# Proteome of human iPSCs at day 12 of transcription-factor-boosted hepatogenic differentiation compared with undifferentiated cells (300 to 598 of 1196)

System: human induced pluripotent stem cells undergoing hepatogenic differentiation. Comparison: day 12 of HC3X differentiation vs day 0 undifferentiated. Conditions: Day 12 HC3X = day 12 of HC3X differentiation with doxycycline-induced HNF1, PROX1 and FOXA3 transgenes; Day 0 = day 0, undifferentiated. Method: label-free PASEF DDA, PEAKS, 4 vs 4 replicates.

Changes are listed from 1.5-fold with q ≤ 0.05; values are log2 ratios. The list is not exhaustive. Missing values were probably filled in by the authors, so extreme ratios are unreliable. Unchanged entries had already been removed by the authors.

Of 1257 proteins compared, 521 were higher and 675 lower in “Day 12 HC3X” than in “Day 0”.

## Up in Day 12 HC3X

| gene name | protein name | log2 ratio | q |
| --- | --- | --- | --- |
| DNPH1 | 2'-deoxynucleoside 5'-phosphate N-hydrolase 1 | +2.0 | 3e-07 |
| TOR1AIP2 | Torsin-1A-interacting protein 2 | +2.0 | 1e-06 |
| LAMP1 | Lysosome-associated membrane glycoprotein 1 | +2.0 | 4e-05 |
| NIPSNAP2 | Protein NipSnap homolog 2 | +2.0 | 2e-05 |
| PPA2 | Inorganic pyrophosphatase 2, mitochondrial | +2.0 | 4e-07 |
| IQGAP2 | IQ motif containing GTPase activating protein 2 isoform CRA_b | +2.0 | 2e-06 |
| SAR1B | Small COPII coat GTPase SAR1B | +2.0 | 2e-05 |
| ANXA6 | Annexin | +2.0 | 1e-05 |
| MPST | 3-mercaptopyruvate sulfurtransferase | +1.9 | 5e-06 |
| CAPN5 | Calpain 5 isoform CRA_c | +1.9 | 0.0002 |
| PYGL | Glycogen phosphorylase, liver form | +1.9 | 6e-06 |
| HP1BP3 | Heterochromatin protein 1-binding protein 3 | +1.9 | 5e-07 |
| ARMT1 | Damage-control phosphatase ARMT1 | +1.9 | 8e-08 |
| SEPTIN8 | Septin-8 | +1.9 | 8e-06 |
| PCYT2 | Ethanolamine-phosphate cytidylyltransferase | +1.9 | 2e-05 |
| RALB | V-ral simian leukemia viral oncogene homolog B (Ras related GTP binding protein) isoform CRA_a | +1.9 | 9e-07 |
| AK2 | Adenylate kinase 2, mitochondrial | +1.9 | 2e-06 |
| ANXA5 | Annexin A5 | +1.9 | 6e-08 |
| GALK1 | Galactokinase | +1.9 | 0.0001 |
| ACTN4 | Alpha-actinin-4 | +1.9 | 2e-07 |
| XPNPEP1 | Xaa-Pro aminopeptidase 1 | +1.9 | 3e-07 |
| ECH1 | Delta(3,5)-Delta(2,4)-dienoyl-CoA isomerase, mitochondrial | +1.9 | 8e-05 |
| B4DQT8 | cDNA FLJ61158 highly similar to ADP-ribosylation factor-like protein 8B | +1.9 | 4e-07 |
| ALDH3A2 | Aldehyde dehydrogenase family 3 member A2 | +1.9 | 1e-06 |
| SCP2 | Sterol carrier protein 2 | +1.8 | 5e-07 |
| RIDA | 2-iminobutanoate/2-iminopropanoate deaminase | +1.8 | 7e-05 |
| AIFM1 | Apoptosis-inducing factor 1, mitochondrial | +1.8 | 1e-05 |
| SEC22B | Vesicle-trafficking protein SEC22b | +1.8 | 8e-07 |
| B7Z481 | cDNA FLJ54018 highly similar to PDZ and LIM domain protein 5 | +1.8 | 1e-05 |
| PRDX4 | Peroxiredoxin-4 | +1.8 | 8e-06 |
| CTSD | Cathepsin D | +1.8 | 5e-07 |
| CSTB | CSTB protein | +1.8 | 7e-06 |
| BLVRB | Flavin reductase (NADPH) | +1.8 | 5e-05 |
| TM9SF4 | Transmembrane 9 superfamily member | +1.7 | 7e-06 |
| ERP44 | Endoplasmic reticulum resident protein 44 | +1.7 | 1e-06 |
| DDT | D-dopachrome decarboxylase | +1.7 | 3e-07 |
| GBF1 | Golgi-specific brefeldin A-resistance guanine nucleotide exchange factor 1 | +1.7 | 1e-06 |
| TMT1A | Thiol S-methyltransferase TMT1A | +1.7 | 0.0002 |
| F5H5P2 | 2-oxoisovalerate dehydrogenase subunit alpha | +1.7 | 4e-06 |
| ARRB1 | Beta-arrestin-1 | +1.7 | 5e-05 |
| CYB5A | Cytochrome b5 | +1.7 | 0.0002 |
| Q71VH6 | 1-acyl-sn-glycerol-3-phosphate acyltransferase | +1.7 | 2e-05 |
| ISOC1 | Isochorismatase domain-containing protein 1 | +1.7 | 6e-07 |
| ECI1 | Enoyl-CoA delta isomerase 1, mitochondrial | +1.7 | 4e-06 |
| TMED9 | Transmembrane emp24 domain-containing protein 9 | +1.7 | 5e-06 |
| AKR7A2 | Aflatoxin B1 aldehyde reductase member 2 | +1.7 | 5e-06 |
| NPC1 | Niemann-Pick C1 | +1.7 | 7e-06 |
| FLNB | Filamin-B | +1.7 | 1e-06 |
| PCK2 | Phosphoenolpyruvate carboxykinase [GTP], mitochondrial | +1.7 | 1e-05 |
| FTL | Ferritin | +1.7 | 0.002 |
| HM13 | Signal peptide peptidase | +1.7 | 0.0003 |
| PRDX3 | Epididymis secretory sperm binding protein | +1.7 | 9e-06 |
| ATP6V0D1 | V-type proton ATPase subunit | +1.7 | 8e-07 |
| PGM1 | Phosphoglucomutase-1 | +1.7 | 6e-07 |
| MTCH2 | Mitochondrial carrier homolog 2 | +1.7 | 2e-05 |
| RTN4 | Reticulon-4 | +1.6 | 0.0001 |
| CKAP4 | Cytoskeleton-associated protein 4 | +1.6 | 1e-06 |
| MICOS13 | MICOS complex subunit MIC13 | +1.6 | 0.0001 |
| ABHD10 | Palmitoyl-protein thioesterase ABHD10, mitochondrial | +1.6 | 2e-05 |
| EEA1 | Early endosome antigen 1 | +1.6 | 2e-06 |
| MAPK3 | Mitogen-activated protein kinase | +1.6 | 7e-05 |
| MSMO1 | Methylsterol monooxygenase 1 | +1.6 | 4e-07 |
| PDXK | Pyridoxal kinase | +1.6 | 3e-06 |
| CRYZ | Quinone oxidoreductase | +1.6 | 1e-06 |
| SLC39A14 | Solute carrier family 39 member 14 isoform 4 | +1.6 | 3e-05 |
| SDHA | Succinate dehydrogenase [ubiquinone] flavoprotein subunit, mitochondrial | +1.6 | 7e-05 |
| CERS2 | Ceramide synthase 2 | +1.6 | 0.0002 |
| TLN2 | Talin-2 | +1.6 | 2e-05 |
| ACAA2 | 3-ketoacyl-CoA thiolase mitochondrial | +1.6 | 0.0003 |
| SSR1 | Translocon-associated protein subunit alpha | +1.6 | 2e-06 |
| RRAGC | Ras-related GTP-binding protein C | +1.6 | 1e-05 |
| EHD1 | EH domain-containing protein 1 | +1.6 | 3e-07 |
| PLBD2 | Putative phospholipase B-like 2 | +1.6 | 6e-06 |
| COMT | Catechol O-methyltransferase | +1.6 | 5e-05 |
| RTCA | RNA 3'-terminal phosphate cyclase | +1.6 | 9e-07 |
| LGMN | Legumain | +1.6 | 0.005 |
| FLNC | Filamin-C | +1.6 | 0.002 |
| PRKAR2A | Protein kinase cAMP-dependent regulatory type II alpha isoform 1 | +1.5 | 1e-05 |
| CISD1 | CDGSH iron-sulfur domain-containing protein 1 | +1.5 | 0.0002 |
| FBXO2 | F-box only protein 2 | +1.5 | 0.0002 |
| LMNA | Prelamin-A/C | +1.5 | 2e-05 |
| PLEC | Plectin | +1.5 | 9e-07 |
| BCKDHB | BCKDHB protein | +1.5 | 1e-05 |
| LRPAP1 | Alpha-2-macroglobulin receptor-associated protein | +1.5 | 3e-07 |
| SDHB | Succinate dehydrogenase [ubiquinone] iron-sulfur subunit, mitochondrial | +1.5 | 0.0001 |
| VAT1 | Synaptic vesicle membrane protein VAT-1 homolog | +1.5 | 5e-06 |
| UBE4A | Ubiquitin conjugation factor E4 A | +1.5 | 2e-05 |
| PSAP | Prosaposin | +1.5 | 4e-06 |
| SAMHD1 | Deoxynucleoside triphosphate triphosphohydrolase SAMHD1 | +1.5 | 7e-05 |
| PGLS | 6-phosphogluconolactonase | +1.5 | 6e-07 |
| RAB1A | Ras-related protein Rab-1A | +1.5 | 5e-06 |
| TGOLN2 | Trans-Golgi network integral membrane protein 2 | +1.5 | 0.0006 |
| GNB4 | Guanine nucleotide-binding protein subunit beta-4 | +1.5 | 3e-05 |
| PRRC1 | Protein PRRC1 | +1.4 | 6e-07 |
| TMED7 | Transmembrane emp24 domain-containing protein 7 | +1.4 | 4e-07 |
| PLIN2 | Perilipin-2 | +1.4 | 0.03 |
| HEL-S-95n | Epididymis secretory sperm binding protein Li 95n | +1.4 | 0.002 |
| PGM2 | Phosphopentomutase | +1.4 | 2e-05 |
| ATP6V1E1 | V-type proton ATPase subunit E 1 | +1.4 | 8e-06 |
| COPG1 | Coatomer subunit gamma-1 | +1.4 | 3e-07 |
| ACOT9 | Acyl-coenzyme A thioesterase 9, mitochondrial | +1.4 | 6e-05 |
| DSP | Desmoplakin | +1.4 | 9e-06 |
| PRDX6 | Peroxiredoxin-6 | +1.4 | 2e-07 |
| NSF | Vesicle-fusing ATPase | +1.4 | 2e-05 |
| MACROH2A2 | Core histone macro-H2A.2 | +1.4 | 0.0002 |
| CPOX | Oxygen-dependent coproporphyrinogen-III oxidase, mitochondrial | +1.4 | 2e-05 |
| S100A11 | Protein S100-A11 | +1.4 | 0.0008 |
| ATP6V1G1 | V-type proton ATPase subunit G | +1.4 | 2e-06 |
| ERGIC1 | Endoplasmic reticulum-Golgi intermediate compartment protein 1 | +1.4 | 7e-05 |
| MGST3 | Glutathione S-transferase 3, mitochondrial | +1.4 | 0.0001 |
| Q86U75 | Dihydropyrimidinase-like 2 | +1.4 | 1e-05 |
| ARF4 | ADP-ribosylation factor 4 | +1.4 | 8e-07 |
| PLS3 | Plastin-3 | +1.3 | 2e-05 |
| BASP1 | Brain acid soluble protein 1 | +1.3 | 5e-05 |
| B4DJ38 | cDNA FLJ56092 highly similar to Pentatricopeptide repeat protein 1 | +1.3 | 0.0002 |
| IARS2 | Isoleucine--tRNA ligase, mitochondrial | +1.3 | 5e-05 |
| F11R | F11 receptor isoform CRA_a | +1.3 | 7e-07 |
| IDI1 | Isopentenyl-diphosphate Delta-isomerase 1 | +1.3 | 1e-05 |
| SEC24C | SEC24 related gene family member C (S. cerevisiae) isoform CRA_a | +1.3 | 2e-06 |
| ROCK1 | Rho-associated protein kinase | +1.3 | 5e-05 |
| PRDX1 | Peroxiredoxin-1 | +1.3 | 3e-06 |
| PRCP | Lysosomal Pro-X carboxypeptidase | +1.3 | 0.0001 |
| GSS | Glutathione synthetase | +1.3 | 5e-06 |
| RDX | Radixin | +1.3 | 2e-06 |
| SUCLA2 | Succinate--CoA ligase | +1.3 | 2e-05 |
| FIS1 | Mitochondrial fission 1 protein | +1.3 | 0.001 |
| DDAH1 | N(G),N(G)-dimethylarginine dimethylaminohydrolase 1 | +1.3 | 0.006 |
| PUDP | Pseudouridine-5'-phosphatase | +1.3 | 0.0003 |
| DDAH2 | Putative hydrolase DDAH2 | +1.3 | 0.0003 |
| DHCR7 | 7-dehydrocholesterol reductase | +1.3 | 1e-05 |
| SERPINB9 | Serpin peptidase inhibitor clade B (Ovalbumin) member 9 isoform CRA_a | +1.3 | 0.005 |
| RNPEP | Aminopeptidase B | +1.3 | 0.0001 |
| COASY | Bifunctional coenzyme A synthase | +1.3 | 4e-06 |
| AP1M1 | Adaptor-related protein complex 1 mu 1 subunit isoform CRA_a | +1.3 | 3e-05 |
| TRIM25 | E3 ubiquitin/ISG15 ligase TRIM25 | +1.2 | 0.002 |
| ATP6V1B2 | V-type proton ATPase subunit B, brain isoform | +1.2 | 1e-05 |
| DBI | Acyl-CoA-binding protein | +1.2 | 0.009 |
| IDH3A | Isocitrate dehydrogenase [NAD] subunit alpha, mitochondrial | +1.2 | 0.0002 |
| LMAN2 | Vesicular integral-membrane protein VIP36 | +1.2 | 2e-06 |
| OAT | Ornithine aminotransferase, mitochondrial | +1.2 | 5e-05 |
| GPX4 | Glutathione peroxidase | +1.2 | 1e-05 |
| FKBP11 | Peptidylprolyl isomerase | +1.2 | 0.0002 |
| KRT8 | Keratin, type II cytoskeletal 8 | +1.2 | 6e-07 |
| CPT2 | Carnitine O-palmitoyltransferase 2, mitochondrial | +1.2 | 0.0004 |
| PFKL | ATP-dependent 6-phosphofructokinase, liver type | +1.2 | 5e-06 |
| EDARADD | Alternative protein EDARADD | +1.2 | 0.0004 |
| MAP2K2 | Dual specificity mitogen-activated protein kinase kinase 2 | +1.2 | 9e-05 |
| KGD4 | Alpha-ketoglutarate dehydrogenase component 4 | +1.2 | 5e-05 |
| NANS | N-acetylneuraminate-9-phosphate synthase | +1.2 | 3e-06 |

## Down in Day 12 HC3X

| symbol | name | log2 ratio | q |
| --- | --- | --- | --- |
| TRIP6 | Thyroid receptor-interacting protein 6 | -1.8 | 1e-05 |
| ZC3HAV1 | Zinc finger CCCH-type antiviral protein 1 | -1.8 | 1e-06 |
| HMGA1 | High mobility group protein HMG-I/HMG-Y | -1.8 | 6e-07 |
| ZYX | Zyxin | -1.8 | 5e-06 |
| NT5DC2 | 5'-nucleotidase domain-containing protein 2 | -1.8 | 2e-05 |
| RAB13 | RAB13 protein | -1.8 | 1e-05 |
| RPS21 | RPS21 protein | -1.8 | 2e-06 |
| FARSB | Phenylalanine--tRNA ligase beta subunit | -1.8 | 1e-06 |
| RBM12 | RNA-binding protein 12 | -1.8 | 5e-07 |
| UGP2 | UTP--glucose-1-phosphate uridylyltransferase | -1.8 | 8e-05 |
| HMGB1 | High mobility group protein B1 | -1.8 | 9e-08 |
| KDM1A | Lysine-specific histone demethylase 1A | -1.7 | 0.005 |
| SLTM | SAFB-like transcription modulator | -1.7 | 3e-06 |
| RPS24 | Small ribosomal subunit protein eS24 | -1.7 | 4e-07 |
| SSB | Autoantigen La | -1.7 | 1e-06 |
| METAP2 | Methionine aminopeptidase 2 | -1.7 | 3e-05 |
| NUP153 | Nuclear pore complex protein Nup153 | -1.7 | 1e-06 |
| VARS1 | Valine--tRNA ligase | -1.7 | 2e-06 |
| NSUN2 | RNA cytosine C(5)-methyltransferase NSUN2 | -1.7 | 4e-07 |
| FTSJ3 | pre-rRNA 2'-O-ribose RNA methyltransferase FTSJ3 | -1.7 | 4e-07 |
| NUDT15 | Nucleotide triphosphate diphosphatase NUDT15 | -1.7 | 3e-06 |
| E5KMT6 | tRNA pseudouridine synthase | -1.7 | 8e-07 |
| SMC3 | Structural maintenance of chromosomes protein 3 | -1.7 | 2e-06 |
| BUB3 | Mitotic checkpoint protein BUB3 | -1.7 | 5e-07 |
| TTLL12 | Tubulin tyrosine ligase-like family member 12 isoform CRA_a | -1.7 | 1e-07 |
| CAPRIN1 | Caprin-1 | -1.7 | 8e-06 |
| LRRC40 | Leucine-rich repeat-containing protein 40 | -1.7 | 1e-06 |
| PTK7 | Inactive tyrosine-protein kinase 7 | -1.7 | 4e-05 |
| KNS2 | Kinesin light chain 1N | -1.7 | 3e-05 |
| OGT | UDP-N-acetylglucosamine--peptide N-acetylglucosaminyltransferase 110 kDa subunit | -1.7 | 9e-07 |
| ATIC | Bifunctional purine biosynthesis protein ATIC | -1.7 | 8e-08 |
| PPID | Peptidyl-prolyl cis-trans isomerase D | -1.7 | 2e-05 |
| PPAT | Amidophosphoribosyltransferase | -1.7 | 0.004 |
| NAA10 | N-alpha-acetyltransferase 10 | -1.7 | 3e-06 |
| TXLNA | Alpha-taxilin | -1.7 | 4e-06 |
| NCL | Nucleolin isoform CRA_b | -1.7 | 4e-07 |
| EDF1 | Endothelial differentiation-related factor 1 | -1.7 | 3e-06 |
| RPS2 | Small ribosomal subunit protein uS5 | -1.7 | 1e-06 |
| CCAR2 | Cell cycle and apoptosis regulator protein 2 | -1.7 | 3e-07 |
| HNRNPDL | Heterogeneous nuclear ribonucleoprotein D-like | -1.6 | 3e-07 |
| TNPO3 | Transportin 3 isoform CRA_b | -1.6 | 9e-07 |
| PCNP | PEST proteolytic signal-containing nuclear protein | -1.6 | 3e-05 |
| ZC3H15 | Zinc finger CCCH domain-containing protein 15 | -1.6 | 5e-06 |
| HMGB2 | High mobility group protein B2 | -1.6 | 1e-06 |
| PAICS | Phosphoribosylaminoimidazole carboxylase phosphoribosylaminoimidazole succinocarboxamide synthetase isoform CRA_c | -1.6 | 1e-05 |
| MTREX | Exosome RNA helicase MTR4 | -1.6 | 2e-06 |
| DHX9 | ATP-dependent RNA helicase A | -1.6 | 2e-07 |
| DNAJA1 | DnaJ homolog subfamily A member 1 | -1.6 | 9e-06 |
| EIF4A3 | Eukaryotic initiation factor 4A-III | -1.6 | 5e-07 |
| PNN | Pinin | -1.6 | 7e-07 |
| CHERP | Calcium homeostasis endoplasmic reticulum protein | -1.6 | 0.0003 |
| MAK16 | Protein MAK16 homolog | -1.6 | 8e-06 |
| NUP37 | Nucleoporin Nup37 | -1.6 | 5e-07 |
| ZNF326 | DBIRD complex subunit ZNF326 | -1.6 | 2e-06 |
| CBX3 | Chromobox homolog 3 (HP1 gamma homolog Drosophila) | -1.6 | 7e-07 |
| TOP1 | DNA topoisomerase 1 | -1.6 | 2e-06 |
| RANGAP1 | Ran GTPase-activating protein 1 | -1.6 | 2e-05 |
| ACTL6A | Actin-like protein 6A | -1.6 | 2e-06 |
| CKAP5 | Cytoskeleton-associated protein 5 | -1.6 | 3e-05 |
| RANBP1 | RAN binding protein 1 isoform CRA_g | -1.6 | 7e-06 |
| RRP12 | RRP12-like protein | -1.6 | 6e-06 |
| HNRNPA0 | Heterogeneous nuclear ribonucleoprotein A0 | -1.6 | 2e-06 |
| GTF3C5 | General transcription factor 3C polypeptide 5 | -1.6 | 8e-05 |
| B4DMD3 | cDNA FLJ58174 highly similar to WW domain-binding protein 11 | -1.6 | 6e-06 |
| CHORDC1 | Cysteine and histidine-rich domain (CHORD)-containing 1 isoform CRA_c | -1.6 | 1e-06 |
| DNAJA2 | DnaJ homolog subfamily A member 2 | -1.6 | 5e-07 |
| SF3B1 | Splicing factor 3B subunit 1 | -1.6 | 2e-06 |
| FDFT1 | FDFT1 protein | -1.6 | 2e-05 |
| SUGT1 | Protein SGT1 homolog | -1.5 | 1e-06 |
| PWP1 | Periodic tryptophan protein 1 homolog | -1.5 | 4e-05 |
| PHF5A | PHD finger-like domain-containing protein 5A | -1.5 | 5e-06 |
| ATXN2L | Ataxin-2-like protein | -1.5 | 6e-07 |
| NCBP1 | Nuclear cap binding protein subunit 1 80kDa isoform CRA_a | -1.5 | 1e-06 |
| BCAT1 | Branched-chain-amino-acid aminotransferase | -1.5 | 0.002 |
| SNRPD2 | Small nuclear ribonucleoprotein Sm D2 | -1.5 | 1e-06 |
| POLR2E | DNA-directed RNA polymerases I, II, and III subunit RPABC1 | -1.5 | 4e-05 |
| U2AF1 | Splicing factor U2AF 35 kDa subunit | -1.5 | 3e-07 |
| RPA3 | Replication protein A3 14kDa | -1.5 | 2e-05 |
| ARL2 | ADP-ribosylation factor-like protein 2 | -1.5 | 3e-05 |
| A8K4H1 | cDNA FLJ78268 highly similar to Homo sapiens fusion (involved in t(12 | -1.5 | 1e-05 |
| NUP155 | Nuclear pore complex protein Nup155 | -1.5 | 3e-06 |
| TUBB3 | Tubulin beta-3 chain | -1.5 | 0.0001 |
| ISYNA1 | Inositol-3-phosphate synthase 1 | -1.5 | 0.005 |
| PLRG1 | Pleiotropic regulator 1 | -1.5 | 1e-05 |
| RPL7 | Large ribosomal subunit protein uL30 | -1.5 | 2e-06 |
| CPSF6 | Cleavage and polyadenylation specificity factor subunit 6 | -1.5 | 4e-07 |
| CBX5 | Chromobox protein homolog 5 | -1.5 | 9e-07 |
| MAGED2 | Melanoma-associated antigen D2 | -1.5 | 0.0001 |
| AHSA1 | Activator of 90 kDa heat shock protein ATPase homolog 1 | -1.5 | 2e-05 |
| LSM12 | Protein LSM12 | -1.5 | 2e-06 |
| SF3A3 | Splicing factor 3A subunit 3 | -1.5 | 6e-06 |
| CETN2 | Centrin-2 | -1.5 | 2e-05 |
| RHEB | Ras homolog enriched in brain | -1.5 | 1e-05 |
| PAFAH1B3 | Platelet-activating factor acetylhydrolase IB subunit alpha1 | -1.5 | 8e-07 |
| XPO1 | Exportin-1 | -1.5 | 4e-07 |
| RPL30 | Ribosomal protein L30 isoform CRA_b | -1.5 | 3e-07 |
| JPT2 | Jupiter microtubule associated homolog 2 | -1.5 | 4e-05 |
| RNPS1 | RNA-binding protein with serine-rich domain 1 | -1.5 | 3e-07 |
| NOP58 | Nucleolar protein 58 | -1.5 | 3e-07 |
| EIF5B | Eukaryotic translation initiation factor 5B | -1.5 | 4e-07 |
| ZC3H18 | Zinc finger CCCH domain-containing protein 18 | -1.5 | 2e-06 |
| LMNB1 | Lamin-B1 | -1.5 | 3e-06 |
| NAP1L1 | Nucleosome assembly protein 1-like 1 | -1.5 | 0.0002 |
| RBM17 | RNA binding motif protein 17 isoform CRA_a | -1.5 | 5e-05 |
| USP39 | Ubiquitin carboxyl-terminal hydrolase 39 | -1.5 | 4e-06 |
| SNRPD3 | Small nuclear ribonucleoprotein Sm D3 | -1.5 | 8e-07 |
| SMAD4 | Mothers against decapentaplegic homolog | -1.5 | 1e-05 |
| SF3B3 | Splicing factor 3B subunit 3 | -1.5 | 2e-07 |
| XPOT | Exportin-T | -1.5 | 0.0001 |
| LUC7L3 | Luc7-like protein 3 | -1.5 | 6e-06 |
| MYG1 | MYG1 exonuclease | -1.5 | 1e-06 |
| SRSF11 | Serine/arginine-rich splicing factor 11 | -1.5 | 5e-05 |
| CSNK2A1 | Casein kinase II subunit alpha | -1.5 | 3e-06 |
| B2R6U8 | cDNA FLJ93125 highly similar to Homo sapiens cleavage and polyadenylation specific factor 5 25 kDa(CPSF5) mRNA | -1.5 | 4e-07 |
| QKI | KH domain-containing RNA-binding protein QKI | -1.5 | 0.0001 |
| SF3B2 | Splicing factor 3B subunit 2 | -1.5 | 2e-06 |
| RBM39 | RNA-binding protein 39 | -1.5 | 5e-06 |
| PELP1 | Proline-, glutamic acid- and leucine-rich protein 1 | -1.4 | 2e-06 |
| ILF2 | Interleukin enhancer-binding factor 2 | -1.4 | 5e-07 |
| EIF3M | Eukaryotic translation initiation factor 3 subunit M | -1.4 | 4e-07 |
| GIGYF2 | GRB10-interacting GYF protein 2 | -1.4 | 4e-06 |
| CUL4A | Cullin-4A | -1.4 | 4e-06 |
| BAG6 | Large proline-rich protein BAG6 | -1.4 | 5e-06 |
| DNAJC9 | DnaJ homolog subfamily C member 9 | -1.4 | 2e-06 |
| NUDCD2 | NudC domain-containing protein 2 | -1.4 | 6e-06 |
| SNRNP200 | U5 small nuclear ribonucleoprotein 200 kDa helicase | -1.4 | 2e-07 |
| HK1 | Hexokinase-1 | -1.4 | 7e-05 |
| SRM | Spermidine synthase | -1.4 | 1e-05 |
| PTGES3 | Prostaglandin E synthase 3 | -1.4 | 2e-06 |
| HNRNPH3 | Heterogeneous nuclear ribonucleoprotein H3 | -1.4 | 9e-07 |
| POLR2B | DNA-directed RNA polymerase subunit beta | -1.4 | 2e-06 |
| PSAT1 | Phosphoserine aminotransferase | -1.4 | 0.0002 |
| PRPF8 | Pre-mRNA-processing-splicing factor 8 | -1.4 | 3e-07 |
| HNRNPH1 | Heterogeneous nuclear ribonucleoprotein H | -1.4 | 4e-05 |
| GLRX3 | Glutaredoxin-3 | -1.4 | 5e-06 |
| SMC1A | Structural maintenance of chromosomes protein 1A | -1.4 | 6e-07 |
| ATXN10 | Ataxin-10 | -1.4 | 0.0005 |
| ADSL | Adenylosuccinate lyase | -1.4 | 4e-07 |
| LIG3 | DNA ligase 3 | -1.4 | 6e-06 |
| PABPC1 | Polyadenylate-binding protein 1 | -1.4 | 8e-07 |
| RPS12 | Small ribosomal subunit protein eS12 | -1.4 | 2e-06 |
| SUPT5H | Transcription elongation factor SPT5 | -1.4 | 5e-07 |
| CCT8 | T-complex protein 1 subunit theta | -1.4 | 2e-07 |
| OGA | Protein O-GlcNAcase | -1.4 | 0.001 |
| NHP2 | H/ACA ribonucleoprotein complex subunit 2 | -1.4 | 1e-05 |
| UBE2I | SUMO-conjugating enzyme UBC9 | -1.4 | 6e-07 |
| PRPF6 | Pre-mRNA-processing factor 6 | -1.4 | 1e-06 |
| SNRPF | Small nuclear ribonucleoprotein F | -1.4 | 3e-07 |
| SAE1 | SUMO-1 activating enzyme subunit 1 isoform CRA_b | -1.4 | 5e-07 |
| RPL17-C18orf32 | Protein RPL17-C18orf32 | -1.4 | 3e-07 |